# Metabolites in kidney of young male C57BL/6J mice injected with PBS

Kidneys were collected from young male C57BL/6J mice 3 hours after an intraperitoneal injection of PBS. These mice were vehicle controls in a study of alpha-ketoglutarate supplementation. Metabolites were measured by targeted LC-MS/MS in negative ion mode.

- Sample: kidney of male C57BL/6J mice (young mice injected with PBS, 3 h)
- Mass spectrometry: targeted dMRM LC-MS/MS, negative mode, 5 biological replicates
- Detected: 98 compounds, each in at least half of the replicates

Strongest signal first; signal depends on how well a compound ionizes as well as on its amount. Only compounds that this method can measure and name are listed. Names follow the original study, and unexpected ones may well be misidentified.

1. Glycerol 3-phosphate
2. Glutamic acid
3. Malic acid
4. Succinic acid
5. Taurine
6. Aspartic acid
7. Hypoxanthine
8. Xanthine
9. Uridine
10. Lactic acid
11. 3-Hydroxybutyric acid
12. Methionine
13. Uracil
14. Arabinose 5-phosphate
15. Pantothenic acid
16. Sedoheptulose 7-phosphate
17. dGMP
18. Uric acid
19. Cysteine
20. IMP
21. Gluconic acid
22. UMP
23. Tyrosine
24. N-Acetylglucosamine phosphate
25. cis-Aconitic acid
26. Tryptophan
27. Malonic acid
28. NAD+
29. Phosphoethanolamine
30. Xanthosine
31. CMP
32. Dihydroxyacetone phosphate
33. Ketovaleric acid
34. 2-Phosphoglyceric acid
35. Threonine
36. Glutamine
37. S-Adenosylhomocysteine
38. Nicotinic acid mononucleotide
39. Creatine
40. Serine
41. Cystine
42. Taurocholic acid
43. Glutathione
44. 3-Methylpyruvic acid
45. Pyruvic acid
46. Homocitric acid
47. Carnitine
48. gamma-Glutamylcysteine
49. N-Acetylglutamic acid
50. Asparagine
51. Thiamine
52. N-Acetylaspartic acid
53. Arabinose
54. Phosphoenolpyruvic acid
55. Arginine
56. 2-Oxoglutaric acid
57. 4-Hydroxyglutamic acid
58. Adenine
59. Glycine
60. 5'-Methylthioadenosine
61. Maleic acid
62. Sphinganine
63. Histidine
64. N-Carbamoylaspartic acid
65. N-Acetylneuraminic acid
66. Riboflavin
67. Argininosuccinic acid
68. 4-Pyridoxic acid
69. Orotic acid
70. Isoleucine
71. Ketoleucine
72. Mevalonic acid
73. Itaconic acid
74. Glyceric acid
75. UDP-N-acetylglucosamine
76. Allantoin
77. dGDP
78. Adenylosuccinic acid
79. FAD
80. Citrulline
81. Fructose 1,6-bisphosphate
82. Guanine
83. Pyridoxal
84. trans-4-Hydroxyproline
85. dCMP
86. Proline
87. Nicotinic acid
88. Pyridoxal 5'-phosphate
89. cAMP
90. Creatinine
91. Adenosine
92. Glutathione disulfide
93. Leucine
94. CDP
95. UDP
96. Acetoacetic acid
97. IDP
98. dGTP

Glycerol 3-phosphate and glutamate rank highest, followed by the TCA cycle intermediates malate and succinate. The purine breakdown products hypoxanthine and xanthine are also prominent. Signal strength differs between compounds, so ranks across metabolites are approximate.